Title: Proteins in decellularized perilesional cortical gray matter from human multiple sclerosis donors (1 to 321 of 963)

Post-mortem cortical gray matter lying next to subpial demyelinated lesions in people with multiple sclerosis was sectioned and decellularized with detergents and DNase to enrich for the non-cell-associated extracellular matrix. This perilesional tissue is still myelinated and has few HLA-DR-positive microglia, and it is the reference for the nearby lesions.

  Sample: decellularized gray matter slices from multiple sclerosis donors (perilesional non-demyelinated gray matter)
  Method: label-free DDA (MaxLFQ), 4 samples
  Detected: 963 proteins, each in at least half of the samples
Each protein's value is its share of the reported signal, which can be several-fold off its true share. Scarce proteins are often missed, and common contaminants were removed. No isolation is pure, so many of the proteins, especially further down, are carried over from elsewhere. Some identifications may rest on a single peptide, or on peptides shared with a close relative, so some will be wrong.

1. CNP 2',3'-cyclic-nucleotide 3'-phosphodiesterase	8.1%
2. PLP1 Myelin proteolipid protein	6.1%
3. TUBA1B Tubulin alpha-1B chain	5.9%
4. TUBB2A Tubulin beta-2A chain	3.9%
5. ACTG1 Actin, cytoplasmic 2	2.8%
6. H4C1 Histone H4	2.5%
7. TUBB4A Tubulin beta-4A chain	2.3%
8. NEFM Neurofilament medium polypeptide	2.1%
9. ATP1A2 Sodium/potassium-transporting ATPase subunit alpha-2	1.9%
10. NEFL Neurofilament light polypeptide	1.5%
11. H3-3A Histone H3.3	1.5%
12. MBP Myelin basic protein	1.4%
13. SPTBN1 Spectrin beta chain, non-erythrocytic 1	1.4%
14. CLTC Clathrin heavy chain 1	1.3%
15. STXBP1 Syntaxin-binding protein 1	1.2%
16. ATP5F1A ATP synthase F(1) complex subunit alpha, mitochondrial	1.2%
17. CKB Creatine kinase B-type	1.1%
18. ATP1A1 Sodium/potassium-transporting ATPase subunit alpha-1	1.1%
19. DPYSL2 Dihydropyrimidinase-related protein 2	1%
20. H2BC12L Histone H2B type F-S	1%
21. SLC25A6 ADP/ATP translocase 3	0.99%
22. SPTAN1 Spectrin alpha chain, non-erythrocytic 1	0.91%
23. ATP1B1 Sodium/potassium-transporting ATPase subunit beta-1	0.87%
24. DYNC1H1 Cytoplasmic dynein 1 heavy chain 1	0.81%
25. GNAO1 Guanine nucleotide-binding protein G(o) subunit alpha	0.8%
26. ATP1A3 Sodium/potassium-transporting ATPase subunit alpha-3	0.79%
27. INA Alpha-internexin	0.77%
28. NSF Vesicle-fusing ATPase	0.77%
29. ATP5F1B ATP synthase F(1) complex subunit beta, mitochondrial	0.76%
30. HK1 Hexokinase-1	0.75%
31. MOG Myelin-oligodendrocyte glycoprotein	0.69%
32. GAPDH Glyceraldehyde-3-phosphate dehydrogenase	0.63%
33. GNB1 Guanine nucleotide-binding protein G(I)/G(S)/G(T) subunit beta-1	0.58%
34. DNM1 Dynamin-1	0.56%
35. CAMK2A Calcium/calmodulin-dependent protein kinase type II subunit alpha	0.56%
36. CRYAB Alpha-crystallin B chain	0.54%
37. VCAN Versican core protein	0.53%
38. HSPA8 Heat shock cognate 71 kDa protein	0.52%
39. HAPLN2 Hyaluronan and proteoglycan link protein 2	0.52%
40. SLC1A2 Excitatory amino acid transporter 2	0.51%
41. HSP90AA1 Heat shock protein HSP 90-alpha	0.5%
42. NEFH Neurofilament heavy polypeptide	0.5%
43. CNTN1 Contactin-1	0.47%
44. EPB41L3 Band 4.1-like protein 3	0.46%
45. H2AC6 Histone H2A type 1-C	0.46%
46. SYN1 Synapsin-1	0.45%
47. EEF1A1 Elongation factor 1-alpha 1	0.41%
48. UQCRC2 Cytochrome b-c1 complex subunit 2, mitochondrial	0.39%
49. MAP2 Microtubule-associated protein 2	0.38%
50. GFAP Glial fibrillary acidic protein	0.38%
51. MAP1B Microtubule-associated protein 1B	0.37%
52. HBB Hemoglobin subunit beta	0.37%
53. TNR Tenascin-R	0.35%
54. TUBA4A Tubulin alpha-4A chain	0.35%
55. GPI Glucose-6-phosphate isomerase	0.34%
56. STX1B Syntaxin-1B	0.32%
57. YWHAZ 14-3-3 protein zeta/delta	0.31%
58. HSPA12A Heat shock 70 kDa protein 12A	0.31%
59. ACO2 Aconitate hydratase, mitochondrial	0.3%
60. SEPTIN7 Septin-7	0.3%
61. TUBB3 Tubulin beta-3 chain	0.3%
62. VDAC2 Non-selective voltage-gated ion channel VDAC2	0.3%
63. UQCRC1 Cytochrome b-c1 complex subunit 1, mitochondrial	0.3%
64. TKT Transketolase	0.29%
65. SLC25A3 Solute carrier family 25 member 3	0.28%
66. LDHB L-lactate dehydrogenase B chain	0.28%
67. SLC25A11 Mitochondrial 2-oxoglutarate/malate carrier protein	0.27%
68. TUBA1A Tubulin alpha-1A chain	0.27%
69. IDH2 Isocitrate dehydrogenase [NADP], mitochondrial	0.27%
70. SLC25A12 Electrogenic aspartate/glutamate antiporter SLC25A12, mitochondrial	0.27%
71. YWHAG 14-3-3 protein gamma	0.27%
72. PLEC Plectin	0.26%
73. IGSF8 Immunoglobulin superfamily member 8	0.26%
74. TUBB Tubulin beta chain	0.26%
75. NDUFS1 NADH-ubiquinone oxidoreductase 75 kDa subunit, mitochondrial	0.26%
76. VDAC1 Non-selective voltage-gated ion channel VDAC1	0.25%
77. PKM Pyruvate kinase PKM	0.25%
78. CLDN11 Claudin-11	0.25%
79. CKMT1A Creatine kinase U-type, mitochondrial	0.25%
80. THY1 Thy-1 membrane glycoprotein	0.25%
81. SNAP25 Synaptosomal-associated protein 25	0.25%
82. PFKP ATP-dependent 6-phosphofructokinase, platelet type	0.24%
83. CNTNAP1 Contactin-associated protein 1	0.23%
84. SYT1 Synaptotagmin-1	0.22%
85. ATP2A2 Sarcoplasmic/endoplasmic reticulum calcium ATPase 2	0.22%
86. MYH10 Myosin-10	0.22%
87. NNT NAD(P) transhydrogenase, mitochondrial	0.21%
88. HSP90AB1 Heat shock protein HSP 90-beta	0.21%
89. GLUD1 Glutamate dehydrogenase 1, mitochondrial	0.21%
90. ATP6V0A1 V-type proton ATPase 116 kDa subunit a 1	0.21%
91. ANK2 Ankyrin-2	0.2%
92. DPYSL5 Dihydropyrimidinase-related protein 5	0.2%, detected in 3 of 4
93. ATP2B2 Plasma membrane calcium-transporting ATPase 2	0.2%
94. HBA1 Hemoglobin subunit alpha	0.2%
95. PPIA Peptidyl-prolyl cis-trans isomerase A	0.19%
96. PFKM ATP-dependent 6-phosphofructokinase, muscle type	0.19%
97. NCAN Neurocan core protein	0.18%
98. CFL1 Cofilin-1	0.18%
99. ATP5F1C ATP synthase F(1) complex subunit gamma, mitochondrial	0.18%
100. MT-CO2 Cytochrome c oxidase subunit 2	0.18%
101. PGAM1 Phosphoglycerate mutase 1	0.16%
102. ALDOA Fructose-bisphosphate aldolase A	0.16%
103. STX1A Syntaxin-1A	0.16%
104. RAC1 Ras-related C3 botulinum toxin substrate 1	0.15%
105. NDUFA9 NADH dehydrogenase [ubiquinone] 1 alpha subcomplex subunit 9, mitochondrial	0.15%
106. HAPLN1 Hyaluronan and proteoglycan link protein 1	0.15%
107. SEPTIN5 Septin-5	0.15%
108. SYN2 Synapsin-2	0.15%
109. LDHA L-lactate dehydrogenase A chain	0.15%
110. ATP2B1 Plasma membrane calcium-transporting ATPase 1	0.15%
111. SEPTIN8 Septin-8	0.15%
112. GDI1 Rab GDP dissociation inhibitor alpha	0.14%
113. AP2A1 AP-2 complex subunit alpha-1	0.14%
114. VDAC3 Non-selective voltage-gated ion channel VDAC3	0.14%
115. ANXA6 Annexin A6	0.14%
116. CBR1 Carbonyl reductase [NADPH] 1	0.14%
117. PGK1 Phosphoglycerate kinase 1	0.14%
118. ATP6V1A V-type proton ATPase catalytic subunit A	0.13%
119. SLC1A3 Excitatory amino acid transporter 1	0.13%
120. AP2B1 AP-2 complex subunit beta	0.13%
121. SLC25A4 ADP/ATP translocase 1	0.13%
122. ACTC1 Actin, alpha cardiac muscle 1	0.13%
123. IMMT MICOS complex subunit MIC60	0.13%
124. FSCN1 Fascin	0.12%
125. H1-2 Histone H1.2	0.12%
126. HSPA1B Heat shock 70 kDa protein 1B	0.12%
127. UQCRFS1 Cytochrome b-c1 complex subunit Rieske, mitochondrial	0.12%
128. SLC25A22 Mitochondrial glutamate carrier 1	0.12%
129. EPB41L1 Band 4.1-like protein 1	0.12%
130. UCHL1 Ubiquitin carboxyl-terminal hydrolase isozyme L1	0.12%
131. GNB2 Guanine nucleotide-binding protein G(I)/G(S)/G(T) subunit beta-2	0.12%
132. CAMK2B Calcium/calmodulin-dependent protein kinase type II subunit beta	0.11%
133. PYGB Glycogen phosphorylase, brain form	0.11%
134. AP2M1 AP-2 complex subunit mu	0.11%
135. YWHAE 14-3-3 protein epsilon	0.11%
136. TPPP Tubulin polymerization-promoting protein	0.11%
137. MYO5A Unconventional myosin-Va	0.11%
138. SEPTIN11 Septin-11	0.11%
139. SLC12A5 Solute carrier family 12 member 5	0.11%, detected in 3 of 4
140. CSRP1 Cysteine and glycine-rich protein 1	0.1%
141. YWHAB 14-3-3 protein beta/alpha	0.1%
142. UBA1 Ubiquitin-like modifier-activating enzyme 1	0.099%
143. CAP2 Adenylyl cyclase-associated protein 2	0.099%
144. SLC25A5 ADP/ATP translocase 2	0.098%
145. SDHA Succinate dehydrogenase [ubiquinone] flavoprotein subunit, mitochondrial	0.097%
146. YWHAH 14-3-3 protein eta	0.097%
147. MAP1A Microtubule-associated protein 1A	0.093%
148. SEPTIN3 Neuronal-specific septin-3	0.093%
149. MOBP Myelin-associated oligodendrocyte basic protein	0.092%
150. GNAI2 Guanine nucleotide-binding protein G(i) subunit alpha-2	0.091%
151. GPM6A Neuronal membrane glycoprotein M6-a	0.09%
152. CANX Calnexin	0.088%
153. CRMP1 Dihydropyrimidinase-related protein 1	0.085%
154. ATP5PO ATP synthase peripheral stalk subunit OSCP, mitochondrial	0.084%
155. ATL1 Atlastin-1	0.084%
156. RTN4 Reticulon-4	0.083%
157. H2BC17 Histone H2B type 1-O	0.082%
158. PSD3 PH and SEC7 domain-containing protein 3	0.082%
159. NAP1L1 Nucleosome assembly protein 1-like 1	0.081%
160. CAMKV CaM kinase-like vesicle-associated protein	0.081%
161. MYH9 Myosin-9	0.081%
162. MDH1 Malate dehydrogenase, cytoplasmic	0.08%
163. POTEE POTE ankyrin domain family member E	0.079%, detected in 3 of 4
164. RAB10 Ras-related protein Rab-10	0.078%
165. SLC17A7 Vesicular glutamate transporter 1	0.076%
166. TUBB8 Tubulin beta-8 chain	0.076%
167. MGST3 Glutathione S-transferase 3, mitochondrial	0.075%
168. HNRNPU Heterogeneous nuclear ribonucleoprotein U	0.075%
169. CD9 CD9 antigen	0.075%
170. LANCL1 Glutathione S-transferase LANCL1	0.074%
171. TPI1 Triosephosphate isomerase	0.074%
172. TOMM70 Mitochondrial import receptor subunit TOM70	0.073%
173. OPA1 Dynamin-like GTPase OPA1, mitochondrial	0.073%
174. ACTN1 Alpha-actinin-1	0.073%
175. CISD1 CDGSH iron-sulfur domain-containing protein 1	0.072%
176. RTN1 Reticulon-1	0.072%
177. MTCH2 Mitochondrial carrier homolog 2	0.07%
178. CYFIP2 Cytoplasmic FMR1-interacting protein 2	0.07%
179. RPS27A Ubiquitin-ribosomal protein eS31 fusion protein	0.07%
180. ATP5PB ATP synthase peripheral stalk subunit b, mitochondrial	0.07%
181. VAMP2 Vesicle-associated membrane protein 2	0.07%
182. MAPK1 Mitogen-activated protein kinase 1	0.069%
183. COX4I1 Cytochrome c oxidase subunit 4 isoform 1, mitochondrial	0.069%
184. ATP6V1B2 V-type proton ATPase subunit B, brain isoform	0.068%
185. EEF1A2 Elongation factor 1-alpha 2	0.067%
186. CS Citrate synthase, mitochondrial	0.067%
187. NCAM1 Neural cell adhesion molecule 1	0.066%
188. ATP6V0D1 V-type proton ATPase subunit d 1	0.066%
189. NDUFA10 NADH dehydrogenase [ubiquinone] 1 alpha subcomplex subunit 10, mitochondrial	0.066%
190. SEPTIN2 Septin-2	0.066%
191. MAOB Amine oxidase [flavin-containing] B	0.065%
192. MAPRE2 Microtubule-associated protein RP/EB family member 2	0.065%
193. RAB3A Ras-related protein Rab-3A	0.065%
194. EPB41L2 Band 4.1-like protein 2	0.064%
195. GOT2 Aspartate aminotransferase, mitochondrial	0.063%
196. USP5 Ubiquitin carboxyl-terminal hydrolase 5	0.063%
197. SFXN1 Sideroflexin-1	0.062%
198. PHB2 Prohibitin-2	0.061%
199. NDUFS3 NADH dehydrogenase [ubiquinone] iron-sulfur protein 3, mitochondrial	0.061%
200. ATP1B2 Sodium/potassium-transporting ATPase subunit beta-2	0.061%
201. AARS1 Alanine--tRNA ligase, cytoplasmic	0.061%
202. PRDX1 Peroxiredoxin-1	0.06%
203. FLOT1 Flotillin-1	0.06%
204. HNRNPA2B1 Heterogeneous nuclear ribonucleoproteins A2/B1	0.059%
205. MDH2 Malate dehydrogenase, mitochondrial	0.059%
206. MAP2K1 Dual specificity mitogen-activated protein kinase kinase 1	0.058%, detected in 3 of 4
207. EEF2 Elongation factor 2	0.058%
208. SPTBN2 Spectrin beta chain, non-erythrocytic 2	0.057%
209. AQP4 Aquaporin-4	0.057%
210. GNAI1 Guanine nucleotide-binding protein G(i) subunit alpha-1	0.057%
211. NDUFS2 NADH dehydrogenase [ubiquinone] iron-sulfur protein 2, mitochondrial	0.057%
212. ACAT1 Acetyl-CoA acetyltransferase, mitochondrial	0.057%
213. H1-0 Histone H1.0	0.057%
214. CSE1L Exportin-2	0.056%
215. NFASC Neurofascin	0.056%
216. NDUFV1 NADH dehydrogenase [ubiquinone] flavoprotein 1, mitochondrial	0.056%
217. NDUFA4 Cytochrome c oxidase subunit NDUFA4	0.055%
218. PPP2R1A Serine/threonine-protein phosphatase 2A 65 kDa regulatory subunit A alpha isoform	0.055%
219. WDR1 WD repeat-containing protein 1	0.055%, detected in 3 of 4
220. PRKCB Protein kinase C beta type	0.054%
221. DNM3 Dynamin-3	0.053%
222. HNRNPA1 Heterogeneous nuclear ribonucleoprotein A1	0.052%
223. TCP1 T-complex protein 1 subunit alpha	0.052%
224. EIF4A2 Eukaryotic initiation factor 4A-II	0.052%
225. HSPD1 60 kDa heat shock protein, mitochondrial	0.052%
226. PHB1 Prohibitin 1	0.052%
227. GNAQ Guanine nucleotide-binding protein G(q) subunit alpha	0.051%
228. ATP2B4 Plasma membrane calcium-transporting ATPase 4	0.051%
229. EHD3 EH domain-containing protein 3	0.051%
230. PFKL ATP-dependent 6-phosphofructokinase, liver type	0.05%
231. SIRT2 NAD-dependent protein deacetylase sirtuin-2	0.05%
232. ENPP6 Glycerophosphocholine cholinephosphodiesterase ENPP6	0.05%
233. SV2A Synaptic vesicle glycoprotein 2A	0.049%
234. SEPTIN9 Septin-9	0.048%
235. ALDOC Fructose-bisphosphate aldolase C	0.048%
236. ECHS1 Enoyl-CoA hydratase, mitochondrial	0.048%
237. GSTM3 Glutathione S-transferase Mu 3	0.047%
238. PHGDH D-3-phosphoglycerate dehydrogenase	0.047%
239. RTN3 Reticulon-3	0.047%
240. DNM1L Dynamin-1-like protein	0.046%
241. COX6C Cytochrome c oxidase subunit 6C	0.046%
242. IDH3B Isocitrate dehydrogenase [NAD] subunit beta, mitochondrial	0.046%, detected in 3 of 4
243. RHOG Rho-related GTP-binding protein RhoG	0.046%, detected in 3 of 4
244. ATP6V1H V-type proton ATPase subunit H	0.046%
245. VAPA Vesicle-associated membrane protein-associated protein A	0.045%
246. SLC3A2 Amino acid transporter heavy chain SLC3A2	0.044%
247. NCKAP1 Nck-associated protein 1	0.044%
248. NDUFA6 NADH dehydrogenase [ubiquinone] 1 alpha subcomplex subunit 6	0.044%, detected in 3 of 4
249. NDUFA12 NADH dehydrogenase [ubiquinone] 1 alpha subcomplex subunit 12	0.044%
250. EZR Ezrin	0.043%
251. NCDN Neurochondrin	0.042%
252. GNAZ Guanine nucleotide-binding protein G(z) subunit alpha	0.042%
253. UQCRQ Cytochrome b-c1 complex subunit 8	0.042%
254. PDXK Pyridoxal kinase	0.042%
255. DLST Dihydrolipoyllysine-residue succinyltransferase component of 2-oxoglutarate dehydrogenase complex, mitochondrial	0.042%
256. GDAP1 Ganglioside-induced differentiation-associated protein 1	0.041%
257. CCT2 T-complex protein 1 subunit beta	0.041%
258. SYNJ1 Synaptojanin-1	0.041%, detected in 3 of 4
259. RPH3A Rabphilin-3A	0.04%
260. CCT6A T-complex protein 1 subunit zeta	0.04%
261. IDH3A Isocitrate dehydrogenase [NAD] subunit alpha, mitochondrial	0.04%
262. DSTN Destrin	0.04%
263. NDUFA13 NADH dehydrogenase [ubiquinone] 1 alpha subcomplex subunit 13	0.039%
264. CYC1 Cytochrome c1, heme protein, mitochondrial	0.039%
265. CADPS Calcium-dependent secretion activator 1	0.039%
266. FASN Fatty acid synthase	0.037%
267. FARSB Phenylalanine--tRNA ligase beta subunit	0.037%, detected in 3 of 4
268. RAP1A Ras-related protein Rap-1A	0.036%
269. FBXO2 F-box only protein 2	0.036%
270. PDHB Pyruvate dehydrogenase E1 component subunit beta, mitochondrial	0.036%
271. AP2A2 AP-2 complex subunit alpha-2	0.036%
272. HNRNPA3 Heterogeneous nuclear ribonucleoprotein A3	0.035%, detected in 3 of 4
273. DCLK1 Serine/threonine-protein kinase DCLK1	0.035%, detected in 3 of 4
274. CCT7 T-complex protein 1 subunit eta	0.035%
275. SLC8A2 Sodium/calcium exchanger 2	0.035%
276. IGHG1 Immunoglobulin heavy constant gamma 1	0.035%
277. CDC42 Cell division control protein 42 homolog	0.034%
278. RAB6B Ras-related protein Rab-6B	0.034%, detected in 3 of 4
279. DLAT Dihydrolipoyllysine-residue acetyltransferase component of pyruvate dehydrogenase complex, mitochondrial	0.034%
280. NDUFB4 NADH dehydrogenase [ubiquinone] 1 beta subcomplex subunit 4	0.034%
281. TYRO3 Tyrosine-protein kinase receptor TYRO3	0.034%
282. RAB18 Ras-related protein Rab-18	0.034%, detected in 3 of 4
283. PCBP2 Poly(rC)-binding protein 2	0.034%
284. ENO1 Alpha-enolase	0.034%
285. SEPTIN4 Septin-4	0.033%
286. PHYHIP Phytanoyl-CoA hydroxylase-interacting protein	0.033%
287. H2AZ2 Histone H2A.V	0.033%
288. YWHAQ 14-3-3 protein theta	0.033%
289. LMNA Prelamin-A/C	0.033%
290. FLOT2 Flotillin-2	0.033%, detected in 3 of 4
291. PURA Transcriptional activator protein Pur-alpha	0.032%
292. PPIB Peptidyl-prolyl cis-trans isomerase B	0.032%
293. RUFY3 Protein RUFY3	0.032%
294. CAND1 Cullin-associated NEDD8-dissociated protein 1	0.032%
295. DCTN1 Dynactin subunit 1	0.031%
296. ARF1 ADP-ribosylation factor 1	0.031%
297. MACROH2A1 Core histone macro-H2A.1	0.031%
298. IDH3G Isocitrate dehydrogenase [NAD] subunit gamma, mitochondrial	0.031%, detected in 3 of 4
299. FH Fumarate hydratase, mitochondrial	0.031%
300. MYADM Myeloid-associated differentiation marker	0.031%, detected in 3 of 4
301. PRKAR2B cAMP-dependent protein kinase type II-beta regulatory subunit	0.031%
302. GJA1 Gap junction alpha-1 protein	0.03%, detected in 3 of 4
303. PDIA3 Protein disulfide-isomerase A3	0.03%
304. GNAS Guanine nucleotide-binding protein G(s) subunit alpha isoforms XLas	0.03%
305. SYP Synaptophysin	0.03%
306. RHOA Transforming protein RhoA	0.029%
307. DARS1 Aspartate--tRNA ligase, cytoplasmic	0.029%, detected in 3 of 4
308. EEF1G Elongation factor 1-gamma	0.029%
309. CA2 Carbonic anhydrase 2	0.029%, detected in 3 of 4
310. HSPA2 Heat shock-related 70 kDa protein 2	0.029%, detected in 3 of 4
311. CTNNB1 Catenin beta-1	0.028%
312. COX5B Cytochrome c oxidase subunit 5B, mitochondrial	0.028%, detected in 3 of 4
313. SYNGR3 Synaptogyrin-3	0.028%, detected in 3 of 4
314. SFXN3 Sideroflexin-3	0.028%
315. MT-CO3 Cytochrome c oxidase subunit 3	0.028%
316. PPP1CB Serine/threonine-protein phosphatase PP1-beta catalytic subunit	0.028%
317. NAPB Beta-soluble NSF attachment protein	0.027%
318. ACOT7 Cytosolic acyl coenzyme A thioester hydrolase	0.027%
319. ADD1 Alpha-adducin	0.027%
320. KRAS GTPase KRas	0.027%, detected in 3 of 4
321. ALDH5A1 Succinate-semialdehyde dehydrogenase, mitochondrial	0.027%

Myelin proteins (CNP, PLP1, MBP, MOG) are prominent, with CNP, PLP1 and MBP near the top, consistent with the tissue being non-demyelinated. Tubulins, neurofilaments, histones and mitochondrial ATP synthase are also abundant, left after incomplete decellularization. Matrix components such as versican and HAPLN2 are present but rank below these cellular proteins.